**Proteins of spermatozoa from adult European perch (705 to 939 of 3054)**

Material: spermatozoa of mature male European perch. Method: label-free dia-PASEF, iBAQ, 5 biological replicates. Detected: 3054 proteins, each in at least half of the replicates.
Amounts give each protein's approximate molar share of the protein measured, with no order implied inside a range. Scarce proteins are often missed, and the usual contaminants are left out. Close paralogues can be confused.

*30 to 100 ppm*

| Gene or accession | Name |
| --- | --- |
| A0A484BYB2 | Abnormal spindle-like microcephaly-associated protein ASH domain-containing protein |
| A0A484C2M5 | NADPH oxidase organizer 1b |
| A0A484C323 | Threonyl/alanyl tRNA synthetase SAD domain-containing protein |
| A0A484C5L7 | TOG domain-containing protein |
| A0A484C6G3 | Calcineurin B homologous protein 1 |
| A0A484C6P9 | Uncharacterized protein |
| A0A484C709 | Serine/threonine-protein kinase PRP4 homolog |
| A0A484C768 | Homeobox domain-containing protein |
| A0A484C9D9 | MoaB/Mog domain-containing protein |
| A0A484C9X0 | Superoxide dismutase |
| A0A484CA32 | ATPase inhibitor, mitochondrial |
| A0A484CDB6 | Eukaryotic translation initiation factor 5A |
| A0A484CEX3 | Calcium-transporting ATPase |
| A0A484CFJ1 | Homeobox domain-containing protein |
| A0A484CID0 | Voltage-dependent calcium channel gamma-2 subunit |
| A0A484CJ64 | Oxysterol-binding protein |
| A0A484CJE5 | Uncharacterized protein |
| A0A484CN62 | Dipeptidyl peptidase 3 |
| A0A484CNF5 | Heart- and neural crest derivatives-expressed protein 1 |
| A0A484CNJ5 | Acidic leucine-rich nuclear phosphoprotein 32 family member |
| A0A484CRI1 | Sodium/potassium-transporting ATPase subunit alpha |
| A0A484CRR6 | Radixin |
| A0A484CS52 | Nucleoporin NUP35 |
| A0A484CUU6 | ATP-dependent (S)-NAD(P)H-hydrate dehydratase |
| A0A484CWI0 | Calnexin |
| A0A484CX06 | Dihydropteridine reductase |
| A0A484CXY5 | Nocturnin |
| A0A484CYT9 | Centrosomal protein of 135 kDa |
| A0A484D070 | Dynamin-like GTPase OPA1, mitochondrial |
| A0A484D1U6 | Myosin tail domain-containing protein |
| A0A484D2V8 | Cadherin domain-containing protein |
| A0A484D6H5 | Nudix hydrolase domain-containing protein |
| A0A484D6T1 | Glucose-6-phosphate 1-dehydrogenase |
| A0A484D755 | Acylamino-acid-releasing enzyme |
| A0A484D8I1 | Cell division control protein 42 homolog |
| A0A484DCL0 | methenyltetrahydrofolate cyclohydrolase |
| A0A484DD89 | Prostaglandin E synthase 2 |
| A0A484DER8 | Apoptosis facilitator Bcl-2-like protein 14 |
| A0A484DHZ2 | Ig-like domain-containing protein |
| A0A484DKG6 | Phosphatidic acid phosphatase type 2/haloperoxidase domain-containing protein |
| A0A484DNN8 | Large ribosomal subunit protein P2 |
| A0A484DPC1 | Uncharacterized protein |
| A0A484DPD8 | Ferritin |
| A0A484DQC5 | 72 kDa type IV collagenase |
| A0A6A5DMQ6 | Sodium channel protein |
| A0A6A5DN09 | EF-hand domain-containing protein |
| A0A6A5DN20 | Carbohydrate sulfotransferase |
| A0A6A5DNH6 | Lumican |
| A0A6A5DNV8 | NADH dehydrogenase [ubiquinone] 1 alpha subcomplex subunit 5 |
| A0A6A5DP00 | Fibrinogen C-terminal domain-containing protein |
| A0A6A5DPS8 | NHP2-like protein 1 |
| A0A6A5DQD9 | RRM domain-containing protein |
| A0A6A5DTM8 | Protein SET |
| A0A6A5DTU2 | Ras-related protein Rab-14 |
| A0A6A5DU33 | Uridine-cytidine kinase |
| A0A6A5DUG6 | receptor protein-tyrosine kinase |
| A0A6A5DX98 | Leukotriene A(4) hydrolase |
| A0A6A5DYW4 | T-complex protein 1 subunit eta |
| A0A6A5DZ71 | Protein FAM162B |
| A0A6A5DZC4 | Cadherin-like beta sandwich domain-containing protein |
| A0A6A5E206 | ATP synthase peripheral stalk subunit F6 |
| A0A6A5E2C9 | RCR-type E3 ubiquitin transferase |
| A0A6A5E2R5 | Heme-binding protein 2 |
| A0A6A5E3I0 | Signal recognition particle 14 kDa protein |
| A0A6A5E3V7 | isopentenyl-diphosphate Delta-isomerase |
| A0A6A5E407 | Peroxiredoxin-6 |
| A0A6A5E554 | ADP-ribosylation factor-like protein 3 |
| A0A6A5E6Y4 | ADP-ribosylation factor-like protein 3 |
| A0A6A5E7D8 | Sodium/potassium-transporting ATPase subunit beta |
| A0A6A5E877 | Complexin-1 |
| A0A6A5E896 | Ras-related protein Rab-21 |
| A0A6A5E8Q7 | BZIP domain-containing protein |
| A0A6A5EA72 | Nuclear factor 1 |
| A0A6A5EBB5 | 5-hydroxyisourate hydrolase |
| A0A6A5EBJ3 | Uncharacterized protein |
| A0A6A5EC14 | Gamma-tubulin complex component |
| A0A6A5EC38 | peptidylprolyl isomerase |
| A0A6A5ECH4 | 40S ribosomal protein S12 |
| A0A6A5ECS3 | WD repeat-containing protein 44 |
| A0A6A5ED98 | TOG domain-containing protein |
| A0A6A5EDW5 | MAP7 domain-containing protein |
| A0A6A5EED3 | acetyl-CoA C-acetyltransferase |
| A0A6A5EER1 | Guanylate kinase-like domain-containing protein |
| A0A6A5EET5 | Uncharacterized protein |
| A0A6A5EF34 | Alanine--glyoxylate aminotransferase 2, mitochondrial |
| A0A6A5EFD1 | Complement factor I |
| A0A6A5EFQ4 | Adaptin ear-binding coat-associated protein 1 |
| A0A6A5EFQ9 | Hsp90 co-chaperone Cdc37 |
| A0A6A5EGC6 | Galactose-1-phosphate uridylyltransferase |
| A0A6A5EGD7 | UDP-glucose 4-epimerase |
| A0A6A5EGG8 | Thioredoxin domain-containing protein |
| A0A6A5EH30 | Apolipoprotein D |
| A0A6A5EHY3 | Coiled-coil domain-containing protein 6 |
| A0A6A5EI25 | PCI domain-containing protein |
| A0A6A5EJJ2 | Enolase 4 |
| A0A6A5EKH9 | Parvalbumin |
| A0A6A5EL98 | PPIase cyclophilin-type domain-containing protein |
| A0A6A5ELH7 | STI1 domain-containing protein |
| A0A6A5EMH1 | Translocon-associated protein subunit delta |
| A0A6A5EMM0 | G protein-coupled receptor 61 |
| A0A6A5EN17 | RanBD1 domain-containing protein |
| A0A6A5ENA8 | NADP-dependent oxidoreductase domain-containing protein |
| A0A6A5ENG8 | Protein THEM6 |
| A0A6A5ENP6 | NIF system FeS cluster assembly NifU N-terminal domain-containing protein |
| A0A6A5EPP3 | Stanniocalcin |
| A0A6A5EQ23 | IF rod domain-containing protein |
| A0A6A5ERA5 | 4a-hydroxytetrahydrobiopterin dehydratase |
| A0A6A5ET12 | Methyltransferase-like protein 17, mitochondrial |
| A0A6A5ETW5 | Argininosuccinate synthase |
| A0A6A5EUP4 | Tubulin gamma chain |
| A0A6A5EUY3 | Glial fibrillary acidic protein |
| A0A6A5EV59 | Nuclear pore complex protein Nup98-Nup96 |
| A0A6A5EV71 | 26S proteasome non-ATPase regulatory subunit 13 |
| A0A6A5EVQ5 | Trichohyalin-plectin-homology domain-containing protein |
| A0A6A5EW28 | Protein Mis18-alpha |
| A0A6A5EWQ7 | hydroxymethylbilane synthase |
| A0A6A5EXC9 | Arginine-hydroxylase NDUFAF5, mitochondrial |
| A0A6A5EXP8 | Adenylosuccinate lyase |
| A0A6A5EYG1 | Ciliogenesis-associated TTC17-interacting protein |
| A0A6A5EYY3 | Small monomeric GTPase |
| A0A6A5EZ60 | Transmembrane protein 231 |
| A0A6A5EZ73 | BAG family molecular chaperone regulator 1 |
| A0A6A5F3Q2 | NADH dehydrogenase [ubiquinone] 1 alpha subcomplex subunit 7 |
| A0A6A5F411 | Glutathione reductase |
| A0A6A5F4C9 | C2H2-type domain-containing protein |
| A0A6A5F5D0 | SOWAHA-C winged helix-turn-helix domain-containing protein |
| A0A6A5F634 | N-acetylneuraminate lyase |
| A0A6A5F6J9 | J domain-containing protein |
| A0A6A5F6N4 | protein-tyrosine-phosphatase |
| A0A6A5F6U6 | PDZ domain-containing protein |
| A0A6A5F7I7 | Multifunctional methyltransferase subunit TRM112-like protein |
| A0A6A5F7X0 | Cellular retinoic acid-binding protein 1 |
| A0A6A5F811 | ADF-H domain-containing protein |
| A0A6A5F8B4 | Peptidase M20 dimerisation domain-containing protein |
| A0A6A5F8Q2 | Pyruvate kinase |
| A0A6A5F9Z3 | Dynamin-type G domain-containing protein |
| A0A6A5FA99 | Alpha-aminoadipic semialdehyde synthase, mitochondrial |
| A0A6A5FAN8 | Golgi membrane protein 1 |
| A0A6A5FAS6 | VWFA domain-containing protein |
| A0A6A5FBK2 | ubiquitinyl hydrolase 1 |
| A0A6A5FC78 | Cytochrome b-c1 complex subunit Rieske, mitochondrial |
| A0A6A5FC94 | Glutathione peroxidase |
| A0A6A5FEA3 | Eukaryotic translation initiation factor 4 gamma 1 |
| A0A6A5FEG5 | COMM domain-containing protein |
| A0A6A5FFB6 | CHCH domain-containing protein |
| A0A6A5FFG6 | Protein LZIC |
| A0A6A5FFR9 | Cytochrome c oxidase subunit |
| A0A6A5FG51 | EF-hand domain-containing protein |
| A0A6A5FG98 | Rab GDP dissociation inhibitor |
| A0A6A5FGC9 | Cilia- and flagella-associated protein 157 |
| A0A6A5FGP0 | Hcy-binding domain-containing protein |
| A0A6A5FH14 | BRI3-binding protein |
| A0A6A5FHL3 | PWWP domain-containing protein |
| A0A6A5FHU2 | Sodium/potassium-transporting ATPase subunit alpha |
| A0A6A5FI72 | Serpin domain-containing protein |
| A0A6A5FIE8 | Ubiquilin 4 |
| A0A6A5FIY2 | Xaa-Pro dipeptidase |
| A0A6A5FJ09 | Protein tweety homolog |
| A0A6A5FJ86 | Interferon-induced GTP-binding protein Mx |
| A0A6A5FJT6 | Actin-related protein 2/3 complex subunit 4 |
| A0A6A5FK14 | RanBP2-type domain-containing protein |
| A0A6A5FLJ0 | Guanine nucleotide-binding protein G(I)/G(S)/G(T) subunit beta-1 |
| A0A6A5FLK8 | Fibroblast growth factor |
| A0A6A5FML5 | Protein arginine N-methyltransferase 3 |
| A0A6A5FNQ3 | DNA polymerase epsilon subunit 3 |
| A0A6A5FNQ8 | Ras-related protein Rab-11A |
| A0A6A5FQ32 | Prepronociceptin a |
| A0A6A5FQJ8 | N-ethylmaleimide-sensitive factor attachment protein, alpha b |
| A0A6A5FRW2 | Annexin |
| A0A6A5FSC5 | Coiled-coil domain-containing protein 40 |
| A0A6A5FSG4 | Calmegin |
| A0A6A5FSM1 | Heart- and neural crest derivatives-expressed protein 2 |
| A0A7G9ISA4 | Peptidyl-prolyl cis-trans isomerase |
| EPR50_G00034880 | PDZ domain-containing protein |
| EPR50_G00039550 | G-protein coupled receptors family 1 profile domain-containing protein |
| EPR50_G00058660 | Uncharacterized protein |
| EPR50_G00064620 | PIPK domain-containing protein |
| EPR50_G00072720 | Tubulin alpha chain |
| EPR50_G00083890 | Guanine nucleotide-binding protein G(O) subunit alpha |
| EPR50_G00085750 | GTPase KRas |
| EPR50_G00091320 | Adrenomedullin |
| EPR50_G00092970 | DAGKc domain-containing protein |
| EPR50_G00119880 | Pyridoxal kinase |
| EPR50_G00127960 | C2 domain-containing protein |
| EPR50_G00131500 | Biliverdin reductase A |
| EPR50_G00138780 | Schwannomin interacting protein 1 C-terminal domain-containing protein |
| EPR50_G00154810 | Serine hydroxymethyltransferase, cytosolic |
| EPR50_G00155690 | Uncharacterized protein |
| EPR50_G00164060 | Homeobox domain-containing protein |
| EPR50_G00183050 | Uncharacterized protein |
| EPR50_G00191550 | Ig-like domain-containing protein |
| EPR50_G00191860 | Homeobox domain-containing protein |
| EPR50_G00199460 | Metallo-beta-lactamase domain-containing protein 1 |
| EPR50_G00216240 | Glycerol-3-phosphate phosphatase |
| gh | Somatotropin |
| PFLUV_G00002350 | Uncharacterized protein |
| PFLUV_G00006040 | NTR domain-containing protein |
| PFLUV_G00007650 | t-SNARE coiled-coil homology domain-containing protein |
| PFLUV_G00007680 | Cilia- and flagella-associated protein 52 |
| PFLUV_G00007780 | PiggyBac transposable element-derived protein domain-containing protein |
| PFLUV_G00007790 | Ig-like domain-containing protein |
| PFLUV_G00008490 | OCIA domain-containing protein 1 |
| PFLUV_G00029300 | C2 domain-containing protein |
| PFLUV_G00029310 | DNA damage-binding protein 1 |
| PFLUV_G00048360 | Alkaline phosphatase |
| PFLUV_G00052310 | Retrotransposon gag domain-containing protein |
| PFLUV_G00052780 | Uncharacterized protein |
| PFLUV_G00083640 | NTR domain-containing protein |
| PFLUV_G00084690 | Virilizer N-terminal domain-containing protein |
| PFLUV_G00087570 | Apolipoprotein C-IV |
| PFLUV_G00090240 | Cathepsin K |
| PFLUV_G00102600 | HECT domain-containing protein |
| PFLUV_G00113660 | Carboxylesterase type B domain-containing protein |
| PFLUV_G00116270 | MHC class I-like antigen recognition-like domain-containing protein |
| PFLUV_G00121410 | Glyoxalase domain-containing protein 5 |
| PFLUV_G00121770 | Uncharacterized protein |
| PFLUV_G00124240 | Macro domain-containing protein |
| PFLUV_G00129790 | Biliverdin reductase A |
| PFLUV_G00143840 | Uncharacterized protein |
| PFLUV_G00145950 | Acid phosphatase |
| PFLUV_G00149120 | Beta/gamma crystallin 'Greek key' domain-containing protein |
| PFLUV_G00157250 | Protein S100 |
| PFLUV_G00160700 | ATPase AAA-type core domain-containing protein |
| PFLUV_G00161030 | Lipocalin/cytosolic fatty-acid binding domain-containing protein |
| PFLUV_G00171530 | Beta-enolase |
| PFLUV_G00176570 | IQ motif containing K |
| PFLUV_G00181060 | Myosin tail domain-containing protein |
| PFLUV_G00192210 | Acetyltransferase component of pyruvate dehydrogenase complex |
| PFLUV_G00196430 | Ig-like domain-containing protein |
| PFLUV_G00202540 | Nuclear pore complex protein Nup214 phenylalanine-glycine (FG) domain-containing protein |
| PFLUV_G00202660 | Secreted protein |
| PFLUV_G00204270 | Fructose-1,6-bisphosphatase 1 |
| PFLUV_G00213660 | Calpain catalytic domain-containing protein |
| PFLUV_G00216930 | Cytochrome P450 2K1-like |
| PFLUV_G00218440 | Uncharacterized protein |